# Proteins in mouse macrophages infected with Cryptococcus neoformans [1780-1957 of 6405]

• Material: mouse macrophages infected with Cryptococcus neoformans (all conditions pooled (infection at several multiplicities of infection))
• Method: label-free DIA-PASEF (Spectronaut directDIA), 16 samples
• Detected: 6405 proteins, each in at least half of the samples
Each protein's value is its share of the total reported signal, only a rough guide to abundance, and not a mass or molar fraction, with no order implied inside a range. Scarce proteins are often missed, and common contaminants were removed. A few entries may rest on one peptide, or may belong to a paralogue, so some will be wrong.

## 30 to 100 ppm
{"gene": "Acad8", "protein id": "Q9D7B6", "protein name": "Isobutyryl-CoA dehydrogenase, mitochondrial", "matched species": "Mus musculus"}
{"gene": "Acsl3", "protein id": "Q9CZW4", "protein name": "Fatty acid CoA ligase Acsl3", "matched species": "Mus musculus"}
{"gene": "Acsl5", "protein id": "Q8JZR0", "protein name": "Long-chain-fatty-acid--CoA ligase 5", "matched species": "Mus musculus"}
{"gene": "Actr1a", "protein id": "P61164", "protein name": "Alpha-centractin", "matched species": "Mus musculus"}
{"gene": "Ago2", "protein id": "Q8CJG0", "protein name": "Protein argonaute-2", "matched species": "Mus musculus"}
{"gene": "Anxa11", "protein id": "P97384", "protein name": "Annexin A11", "matched species": "Mus musculus"}
{"gene": "Arfgef1", "protein id": "G3X9K3", "protein name": "Brefeldin A-inhibited guanine nucleotide-exchange protein 1", "matched species": "Mus musculus"}
{"gene": "Arih1", "protein id": "Q9Z1K5", "protein name": "E3 ubiquitin-protein ligase ARIH1", "matched species": "Mus musculus"}
{"gene": "Asah1", "protein id": "Q9WV54", "protein name": "Acid ceramidase", "matched species": "Mus musculus"}
{"gene": "Atxn3", "protein id": "Q9CVD2", "protein name": "Ataxin-3", "matched species": "Mus musculus"}
{"gene": "Bccip", "protein id": "Q9CWI3", "protein name": "BRCA2 and CDKN1A-interacting protein", "matched species": "Mus musculus"}
{"gene": "Bid", "protein id": "P70444", "protein name": "BH3-interacting domain death agonist", "matched species": "Mus musculus"}
{"gene": "Brd3", "protein id": "Q8K2F0", "protein name": "Bromodomain-containing protein 3", "matched species": "Mus musculus"}
{"gene": "Camk2d", "protein id": "Q6PHZ2", "protein name": "Calcium/calmodulin-dependent protein kinase type II subunit delta", "matched species": "Mus musculus"}
{"gene": "Casp8", "protein id": "O89110", "protein name": "Caspase-8", "matched species": "Mus musculus"}
{"gene": "Cdc34", "protein id": "Q8CFI2", "protein name": "Ubiquitin-conjugating enzyme E2 R1", "matched species": "Mus musculus"}
{"gene": "Cebpz", "protein id": "P53569", "protein name": "CCAAT/enhancer-binding protein zeta", "matched species": "Mus musculus"}
{"gene": "Cers2", "protein id": "Q924Z4", "protein name": "Ceramide synthase 2", "matched species": "Mus musculus"}
{"gene": "Chmp1b2", "protein id": "Q9CQD4", "protein name": "Charged multivesicular body protein 1B2", "matched species": "Mus musculus"}
{"gene": "Chmp4b", "protein id": "Q9D8B3", "protein name": "Charged multivesicular body protein 4b", "matched species": "Mus musculus"}
{"gene": "Ciapin1", "protein id": "Q8WTY4", "protein name": "Anamorsin", "matched species": "Mus musculus"}
{"gene": "Ckap5", "protein id": "A2AGT5", "protein name": "Cytoskeleton-associated protein 5", "matched species": "Mus musculus"}
{"gene": "Cmc1", "protein id": "Q9CPZ8", "protein name": "COX assembly mitochondrial protein homolog", "matched species": "Mus musculus"}
{"gene": "CNA01060", "protein id": "Q5KPZ1", "protein name": "40S ribosomal protein S3", "matched species": "Cryptococcus neoformans"}
{"gene": "CNA02100", "protein id": "Q5KPN7", "protein name": "Multidrug resistance protein, putative", "matched species": "Cryptococcus neoformans"}
{"gene": "CNC01610", "protein id": "Q5K8H5", "protein name": "Histone H4", "matched species": "Cryptococcus neoformans"}
{"gene": "CNC04290", "protein id": "Q5KK46", "protein name": "40S ribosomal protein S29", "matched species": "Cryptococcus neoformans"}
{"gene": "CNE04080", "protein id": "Q5KGC8", "protein name": "Uncharacterized protein", "matched species": "Cryptococcus neoformans"}
{"gene": "CNF02760", "protein id": "Q5KF72", "protein name": "E2 ubiquitin-conjugating enzyme", "matched species": "Cryptococcus neoformans"}
{"gene": "CNG00300", "protein id": "Q5KEJ6", "protein name": "60S acidic ribosomal protein P0", "matched species": "Cryptococcus neoformans"}
{"gene": "CNG00830", "protein id": "Q5KEE1", "protein name": "60S ribosomal protein L36", "matched species": "Cryptococcus neoformans"}
{"gene": "CNH02040", "protein id": "Q5KCS1", "protein name": "60S ribosomal protein L8", "matched species": "Cryptococcus neoformans"}
{"gene": "CNI01090", "protein id": "Q5KBW9", "protein name": "Ribosomal protein L19", "matched species": "Cryptococcus neoformans"}
{"gene": "CNM01710", "protein id": "Q5K7P7", "protein name": "(R,R)-butanediol dehydrogenase, putative", "matched species": "Cryptococcus neoformans"}
{"gene": "Coa3", "protein id": "Q9D2R6", "protein name": "Cytochrome c oxidase assembly factor 3 homolog, mitochondrial", "matched species": "Mus musculus"}
{"gene": "Cops7a", "protein id": "Q9CZ04", "protein name": "COP9 signalosome complex subunit 7a", "matched species": "Mus musculus"}
{"gene": "Cops8", "protein id": "Q8VBV7", "protein name": "COP9 signalosome complex subunit 8", "matched species": "Mus musculus"}
{"gene": "Cox6c", "protein id": "Q9CPQ1", "protein name": "Cytochrome c oxidase subunit 6C", "matched species": "Mus musculus"}
{"gene": "Cpsf1", "protein id": "Q9EPU4", "protein name": "Cleavage and polyadenylation specificity factor subunit 1", "matched species": "Mus musculus"}
{"gene": "Cpsf3", "protein id": "Q9QXK7", "protein name": "Cleavage and polyadenylation specificity factor subunit 3", "matched species": "Mus musculus"}
{"gene": "Creg1", "protein id": "O88668", "protein name": "Protein CREG1", "matched species": "Mus musculus"}
{"gene": "Cryz", "protein id": "P47199", "protein name": "Quinone oxidoreductase", "matched species": "Mus musculus"}
{"gene": "Cul1", "protein id": "Q9WTX6", "protein name": "Cullin-1", "matched species": "Mus musculus"}
{"gene": "Cul5", "protein id": "Q9D5V5", "protein name": "Cullin-5", "matched species": "Mus musculus"}
{"gene": "Dcps", "protein id": "Q9DAR7", "protein name": "m7GpppX diphosphatase", "matched species": "Mus musculus"}
{"gene": "Dcun1d5", "protein id": "Q9CXV9", "protein name": "DCN1-like protein 5", "matched species": "Mus musculus"}
{"gene": "Ddx24", "protein id": "Q9ESV0", "protein name": "ATP-dependent RNA helicase DDX24", "matched species": "Mus musculus"}
{"gene": "Ddx31", "protein id": "Q6NZQ2", "protein name": "ATP-dependent DNA helicase DDX31", "matched species": "Mus musculus"}
{"gene": "Dhrs1", "protein id": "Q99L04", "protein name": "Dehydrogenase/reductase SDR family member 1", "matched species": "Mus musculus"}
{"gene": "Dip2b", "protein id": "Q3UH60", "protein name": "Disco-interacting protein 2 homolog B", "matched species": "Mus musculus"}
{"gene": "Dnm1l", "protein id": "Q8K1M6", "protein name": "Dynamin-1-like protein", "matched species": "Mus musculus"}
{"gene": "Dohh", "protein id": "Q99LN9", "protein name": "Deoxyhypusine hydroxylase", "matched species": "Mus musculus"}
{"gene": "Ech1", "protein id": "O35459", "protein name": "Delta(3,5)-Delta(2,4)-dienoyl-CoA isomerase, mitochondrial", "matched species": "Mus musculus"}
{"gene": "Ehd1", "protein id": "Q9WVK4", "protein name": "EH domain-containing protein 1", "matched species": "Mus musculus"}
{"gene": "Eif2b5", "protein id": "Q8CHW4", "protein name": "Translation initiation factor eIF2B subunit epsilon", "matched species": "Mus musculus"}
{"gene": "Ergic1", "protein id": "Q9DC16", "protein name": "Endoplasmic reticulum-Golgi intermediate compartment protein 1", "matched species": "Mus musculus"}
{"gene": "Exosc7", "protein id": "Q9D0M0", "protein name": "Exosome complex exonuclease RRP42", "matched species": "Mus musculus"}
{"gene": "Fam162a", "protein id": "Q9D6U8", "protein name": "Protein FAM162A", "matched species": "Mus musculus"}
{"gene": "Fam98b", "protein id": "Q80VD1", "protein name": "Protein FAM98B", "matched species": "Mus musculus"}
{"gene": "Fastkd5", "protein id": "Q7TMV3", "protein name": "FAST kinase domain-containing protein 5, mitochondrial", "matched species": "Mus musculus"}
{"gene": "Fip1l1", "protein id": "Q9D824", "protein name": "Pre-mRNA 3'-end-processing factor FIP1", "matched species": "Mus musculus"}
{"gene": "Fkbp8", "protein id": "O35465", "protein name": "Peptidyl-prolyl cis-trans isomerase FKBP8", "matched species": "Mus musculus"}
{"gene": "Fkbp9", "protein id": "Q9Z247", "protein name": "Peptidyl-prolyl cis-trans isomerase FKBP9", "matched species": "Mus musculus"}
{"gene": "Gaa", "protein id": "P70699", "protein name": "Lysosomal alpha-glucosidase", "matched species": "Mus musculus"}
{"gene": "Gak", "protein id": "Q99KY4", "protein name": "Cyclin-G-associated kinase", "matched species": "Mus musculus"}
{"gene": "Galk2", "protein id": "Q68FH4", "protein name": "N-acetylgalactosamine kinase", "matched species": "Mus musculus"}
{"gene": "Gatad2a", "protein id": "Q8CHY6", "protein name": "Transcriptional repressor p66 alpha", "matched species": "Mus musculus"}
{"gene": "Gba1", "protein id": "P17439", "protein name": "Lysosomal acid glucosylceramidase", "matched species": "Mus musculus"}
{"gene": "Gemin5", "protein id": "Q8BX17", "protein name": "Gem-associated protein 5", "matched species": "Mus musculus"}
{"gene": "Gga2", "protein id": "Q6P5E6", "protein name": "ADP-ribosylation factor-binding protein GGA2", "matched species": "Mus musculus"}
{"gene": "Ghr", "protein id": "P16882", "protein name": "Growth hormone receptor", "matched species": "Mus musculus"}
{"gene": "Git1", "protein id": "Q68FF6", "protein name": "ARF GTPase-activating protein GIT1", "matched species": "Mus musculus"}
{"gene": "Glb1", "protein id": "P23780", "protein name": "Beta-galactosidase", "matched species": "Mus musculus"}
{"gene": "Gmppa", "protein id": "Q922H4", "protein name": "Mannose-1-phosphate guanylyltransferase regulatory subunit alpha", "matched species": "Mus musculus"}
{"gene": "Gnl2", "protein id": "Q99LH1", "protein name": "Nucleolar GTP-binding protein 2", "matched species": "Mus musculus"}
{"gene": "Gspt1", "protein id": "Q8R050", "protein name": "Eukaryotic peptide chain release factor GTP-binding subunit ERF3A", "matched species": "Mus musculus"}
{"gene": "Hk1", "protein id": "P17710", "protein name": "Hexokinase-1", "matched species": "Mus musculus"}
{"gene": "Hmox1", "protein id": "P14901", "protein name": "Heme oxygenase 1", "matched species": "Mus musculus"}
{"gene": "Hmox2", "protein id": "O70252", "protein name": "Heme oxygenase 2", "matched species": "Mus musculus"}
{"gene": "Igf2bp3", "protein id": "Q9CPN8", "protein name": "Insulin-like growth factor 2 mRNA-binding protein 3", "matched species": "Mus musculus"}
{"gene": "Ivns1abp", "protein id": "Q920Q8", "protein name": "Influenza virus NS1A-binding protein homolog", "matched species": "Mus musculus"}
{"gene": "Iws1", "protein id": "Q8C1D8", "protein name": "Protein IWS1 homolog", "matched species": "Mus musculus"}
{"gene": "Jak1", "protein id": "P52332", "protein name": "Tyrosine-protein kinase JAK1", "matched species": "Mus musculus"}
{"gene": "Kif11", "protein id": "Q6P9P6", "protein name": "Kinesin-like protein KIF11", "matched species": "Mus musculus"}
{"gene": "Kif2a", "protein id": "P28740", "protein name": "Kinesin-like protein KIF2A", "matched species": "Mus musculus"}
{"gene": "Kif2c", "protein id": "Q922S8", "protein name": "Kinesin-like protein KIF2C", "matched species": "Mus musculus"}
{"gene": "Klc4", "protein id": "Q9DBS5", "protein name": "Kinesin light chain 4", "matched species": "Mus musculus"}
{"gene": "Las1l", "protein id": "A2BE28", "protein name": "Ribosomal biogenesis protein LAS1L", "matched species": "Mus musculus"}
{"gene": "Lin7c", "protein id": "O88952", "protein name": "Protein lin-7 homolog C", "matched species": "Mus musculus"}
{"gene": "Mcmbp", "protein id": "Q8R3C0", "protein name": "Mini-chromosome maintenance complex-binding protein", "matched species": "Mus musculus"}
{"gene": "Med18", "protein id": "Q9CZ82", "protein name": "Mediator of RNA polymerase II transcription subunit 18", "matched species": "Mus musculus"}
{"gene": "Metap1", "protein id": "Q8BP48", "protein name": "Methionine aminopeptidase 1", "matched species": "Mus musculus"}
{"gene": "Mipep", "protein id": "A6H611", "protein name": "Mitochondrial intermediate peptidase", "matched species": "Mus musculus"}
{"gene": "Mrc1", "protein id": "Q61830", "protein name": "Macrophage mannose receptor 1", "matched species": "Mus musculus"}
{"gene": "Mrpl37", "protein id": "Q921S7", "protein name": "Large ribosomal subunit protein mL37", "matched species": "Mus musculus"}
{"gene": "Mrpl39", "protein id": "Q9JKF7", "protein name": "Large ribosomal subunit protein mL39", "matched species": "Mus musculus"}
{"gene": "Mrpl4", "protein id": "Q9DCU6", "protein name": "Large ribosomal subunit protein uL4m", "matched species": "Mus musculus"}
{"gene": "Mrpl40", "protein id": "Q9Z2Q5", "protein name": "Large ribosomal subunit protein mL40", "matched species": "Mus musculus"}
{"gene": "Mrpl47", "protein id": "Q8K2Y7", "protein name": "Large ribosomal subunit protein uL29m", "matched species": "Mus musculus"}
{"gene": "Mrpl58", "protein id": "Q8R035", "protein name": "Large ribosomal subunit protein mL62", "matched species": "Mus musculus"}
{"gene": "Mrps28", "protein id": "Q9CY16", "protein name": "Small ribosomal subunit protein bS1m", "matched species": "Mus musculus"}
{"gene": "Mtco1", "protein id": "P00397", "protein name": "Cytochrome c oxidase subunit 1", "matched species": "Mus musculus"}
{"gene": "Myo5a", "protein id": "Q99104", "protein name": "Unconventional myosin-Va", "matched species": "Mus musculus"}
{"gene": "Myof", "protein id": "Q69ZN7", "protein name": "Myoferlin", "matched species": "Mus musculus"}
{"gene": "Ndufs7", "protein id": "Q9DC70", "protein name": "NADH dehydrogenase [ubiquinone] iron-sulfur protein 7, mitochondrial", "matched species": "Mus musculus"}
{"gene": "Nipsnap1", "protein id": "O55125", "protein name": "Protein NipSnap homolog 1", "matched species": "Mus musculus"}
{"gene": "Nol6", "protein id": "Q8R5K4", "protein name": "Nucleolar protein 6", "matched species": "Mus musculus"}
{"gene": "Nt5c2", "protein id": "Q3V1L4", "protein name": "Cytosolic purine 5'-nucleotidase", "matched species": "Mus musculus"}
{"gene": "Nup62", "protein id": "Q63850", "protein name": "Nuclear pore glycoprotein p62", "matched species": "Mus musculus"}
{"gene": "Osbp", "protein id": "Q3B7Z2", "protein name": "Oxysterol-binding protein 1", "matched species": "Mus musculus"}
{"gene": "Pdhx", "protein id": "Q8BKZ9", "protein name": "Pyruvate dehydrogenase protein X component, mitochondrial", "matched species": "Mus musculus"}
{"gene": "Pin4", "protein id": "Q9CWW6", "protein name": "Peptidyl-prolyl cis-trans isomerase NIMA-interacting 4", "matched species": "Mus musculus"}
{"gene": "Pkn1", "protein id": "P70268", "protein name": "Serine/threonine-protein kinase N1", "matched species": "Mus musculus"}
{"gene": "Plaa", "protein id": "P27612", "protein name": "Phospholipase A-2-activating protein", "matched species": "Mus musculus"}
{"gene": "Pld4", "protein id": "Q8BG07", "protein name": "5'-3' exonuclease PLD4", "matched species": "Mus musculus"}
{"gene": "Plod1", "protein id": "Q9R0E2", "protein name": "Procollagen-lysine,2-oxoglutarate 5-dioxygenase 1", "matched species": "Mus musculus"}
{"gene": "Pno1", "protein id": "Q9CPS7", "protein name": "RNA-binding protein PNO1", "matched species": "Mus musculus"}
{"gene": "Pnpo", "protein id": "Q91XF0", "protein name": "Pyridoxine-5'-phosphate oxidase", "matched species": "Mus musculus"}
{"gene": "Poglut1", "protein id": "Q8BYB9", "protein name": "Protein O-glucosyltransferase 1", "matched species": "Mus musculus"}
{"gene": "Polr1a", "protein id": "O35134", "protein name": "DNA-directed RNA polymerase I subunit RPA1", "matched species": "Mus musculus"}
{"gene": "Ppig", "protein id": "A2AR02", "protein name": "Peptidyl-prolyl cis-trans isomerase G", "matched species": "Mus musculus"}
{"gene": "Ppp1r12a", "protein id": "Q9DBR7", "protein name": "Protein phosphatase 1 regulatory subunit 12A", "matched species": "Mus musculus"}
{"gene": "Ppp2ca", "protein id": "P63330", "protein name": "Serine/threonine-protein phosphatase 2A catalytic subunit alpha isoform", "matched species": "Mus musculus"}
{"gene": "Ppp2r5a", "protein id": "Q6PD03", "protein name": "Serine/threonine-protein phosphatase 2A 56 kDa regulatory subunit alpha isoform", "matched species": "Mus musculus"}
{"gene": "Ppp5c", "protein id": "Q60676", "protein name": "Serine/threonine-protein phosphatase 5", "matched species": "Mus musculus"}
{"gene": "Prkaa1", "protein id": "Q5EG47", "protein name": "5'-AMP-activated protein kinase catalytic subunit alpha-1", "matched species": "Mus musculus"}
{"gene": "Prpf38a", "protein id": "Q4FK66", "protein name": "Pre-mRNA-splicing factor 38A", "matched species": "Mus musculus"}
{"gene": "Prps2", "protein id": "Q9CS42", "protein name": "Ribose-phosphate pyrophosphokinase 2", "matched species": "Mus musculus"}
{"gene": "Psme2", "protein id": "P97372", "protein name": "Proteasome activator complex subunit 2", "matched species": "Mus musculus"}
{"gene": "Psmg3", "protein id": "Q9CZH3", "protein name": "Proteasome assembly chaperone 3", "matched species": "Mus musculus"}
{"gene": "Ptms", "protein id": "Q9D0J8", "protein name": "Parathymosin", "matched species": "Mus musculus"}
{"gene": "Pygl", "protein id": "Q9ET01", "protein name": "Glycogen phosphorylase, liver form", "matched species": "Mus musculus"}
{"gene": "Rad50", "protein id": "P70388", "protein name": "DNA repair protein RAD50", "matched species": "Mus musculus"}
{"gene": "Rassf4", "protein id": "Q8CB96", "protein name": "Ras association domain-containing protein 4", "matched species": "Mus musculus"}
{"gene": "Rcc1", "protein id": "Q8VE37", "protein name": "Regulator of chromosome condensation", "matched species": "Mus musculus"}
{"gene": "Rfc5", "protein id": "Q9D0F6", "protein name": "Replication factor C subunit 5", "matched species": "Mus musculus"}
{"gene": "Rhob", "protein id": "P62746", "protein name": "Rho-related GTP-binding protein RhoB", "matched species": "Mus musculus"}
{"gene": "Rhot1", "protein id": "Q8BG51", "protein name": "Mitochondrial Rho GTPase 1", "matched species": "Mus musculus"}
{"gene": "Rnf186", "protein id": "Q9D241", "protein name": "E3 ubiquitin-protein ligase RNF186", "matched species": "Mus musculus"}
{"gene": "Rnf213", "protein id": "E9Q555", "protein name": "E3 ubiquitin-protein ligase RNF213", "matched species": "Mus musculus"}
{"gene": "Sash3", "protein id": "Q8K352", "protein name": "SAM and SH3 domain-containing protein 3", "matched species": "Mus musculus"}
{"gene": "Sephs1", "protein id": "Q8BH69", "protein name": "Selenide, water dikinase 1", "matched species": "Mus musculus"}
{"gene": "Sin3a", "protein id": "Q60520", "protein name": "Paired amphipathic helix protein Sin3a", "matched species": "Mus musculus"}
{"gene": "Slc25a12", "protein id": "Q8BH59", "protein name": "Electrogenic aspartate/glutamate antiporter SLC25A12, mitochondrial", "matched species": "Mus musculus"}
{"gene": "Smarcd2", "protein id": "Q99JR8", "protein name": "SWI/SNF-related matrix-associated actin-dependent regulator of chromatin subfamily D member 2", "matched species": "Mus musculus"}
{"gene": "Snap29", "protein id": "Q9ERB0", "protein name": "Synaptosomal-associated protein 29", "matched species": "Mus musculus"}
{"gene": "Snrpc", "protein id": "Q62241", "protein name": "U1 small nuclear ribonucleoprotein C", "matched species": "Mus musculus"}
{"gene": "Snx12", "protein id": "O70493", "protein name": "Sorting nexin-12", "matched species": "Mus musculus"}
{"gene": "Sqor", "protein id": "Q9R112", "protein name": "Sulfide:quinone oxidoreductase, mitochondrial", "matched species": "Mus musculus"}
{"gene": "Ssr1", "protein id": "Q9CY50", "protein name": "Translocon-associated protein subunit alpha", "matched species": "Mus musculus"}
{"gene": "Stx12", "protein id": "Q9ER00", "protein name": "Syntaxin-12", "matched species": "Mus musculus"}
{"gene": "Suz12", "protein id": "Q80U70", "protein name": "Polycomb protein Suz12", "matched species": "Mus musculus"}
{"gene": "Synj1", "protein id": "Q8CHC4", "protein name": "Synaptojanin-1", "matched species": "Mus musculus"}
{"gene": "Tax1bp3", "protein id": "Q9DBG9", "protein name": "Tax1-binding protein 3", "matched species": "Mus musculus"}
{"gene": "Thoc2", "protein id": "B1AZI6", "protein name": "THO complex subunit 2", "matched species": "Mus musculus"}
{"gene": "Thumpd3", "protein id": "P97770", "protein name": "tRNA (guanine(6)-N(2))-methyltransferase THUMP3", "matched species": "Mus musculus"}
{"gene": "Tmco1", "protein id": "Q921L3", "protein name": "Calcium load-activated calcium channel", "matched species": "Mus musculus"}
{"gene": "Tns3", "protein id": "Q5SSZ5", "protein name": "Tensin-3", "matched species": "Mus musculus"}
{"gene": "Tpx2", "protein id": "A2APB8", "protein name": "Targeting protein for Xklp2", "matched species": "Mus musculus"}
{"gene": "Trnt1", "protein id": "Q8K1J6", "protein name": "CCA tRNA nucleotidyltransferase 1, mitochondrial", "matched species": "Mus musculus"}
{"gene": "Ttc1", "protein id": "Q91Z38", "protein name": "Tetratricopeptide repeat protein 1", "matched species": "Mus musculus"}
{"gene": "Ttll12", "protein id": "Q3UDE2", "protein name": "Tubulin--tyrosine ligase-like protein 12", "matched species": "Mus musculus"}
{"gene": "Txlna", "protein id": "Q6PAM1", "protein name": "Alpha-taxilin", "matched species": "Mus musculus"}
{"gene": "Txnl1", "protein id": "Q8CDN6", "protein name": "Thioredoxin-like protein 1", "matched species": "Mus musculus"}
{"gene": "Uba5", "protein id": "Q8VE47", "protein name": "Ubiquitin-like modifier-activating enzyme 5", "matched species": "Mus musculus"}
{"gene": "Uba6", "protein id": "Q8C7R4", "protein name": "Ubiquitin-like modifier-activating enzyme 6", "matched species": "Mus musculus"}
{"gene": "Ube3a", "protein id": "O08759", "protein name": "Ubiquitin-protein ligase E3A", "matched species": "Mus musculus"}
{"gene": "Uck2", "protein id": "Q99PM9", "protein name": "Uridine-cytidine kinase 2", "matched species": "Mus musculus"}
{"gene": "Usp19", "protein id": "Q3UJD6", "protein name": "Ubiquitin carboxyl-terminal hydrolase 19", "matched species": "Mus musculus"}
{"gene": "Utp14b", "protein id": "Q6EJB6", "protein name": "U3 small nucleolar RNA-associated protein 14 homolog B", "matched species": "Mus musculus"}
{"gene": "Utp15", "protein id": "Q8C7V3", "protein name": "U3 small nucleolar RNA-associated protein 15 homolog", "matched species": "Mus musculus"}
{"gene": "Utp20", "protein id": "Q5XG71", "protein name": "Small subunit processome component 20 homolog", "matched species": "Mus musculus"}
{"gene": "Vav1", "protein id": "P27870", "protein name": "Proto-oncogene vav", "matched species": "Mus musculus"}
{"gene": "Vps29", "protein id": "Q9QZ88", "protein name": "Vacuolar protein sorting-associated protein 29", "matched species": "Mus musculus"}
{"gene": "Washc1", "protein id": "Q8VDD8", "protein name": "WASH complex subunit 1", "matched species": "Mus musculus"}
{"gene": "Wdr70", "protein id": "Q3TWF6", "protein name": "WD repeat-containing protein 70", "matched species": "Mus musculus"}
{"gene": "Xrn1", "protein id": "P97789", "protein name": "5'-3' exoribonuclease 1", "matched species": "Mus musculus"}
{"gene": "Ythdf3", "protein id": "Q8BYK6", "protein name": "YTH domain-containing family protein 3", "matched species": "Mus musculus"}